Sus scrofa XP_003135175.1, 3-hydroxyacyl-CoA dehydrogenase type-2 isoform X1

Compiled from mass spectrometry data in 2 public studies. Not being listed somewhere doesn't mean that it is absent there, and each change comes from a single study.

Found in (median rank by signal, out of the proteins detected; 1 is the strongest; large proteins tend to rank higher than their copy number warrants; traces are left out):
• skeletal muscle (upper arm)	rank 390 of 1600 (1 study)
• skeletal muscle (thigh)	rank 400 of 1700 (1 study)
• muscle satellite cells	rank 820 of 2700 (1 study)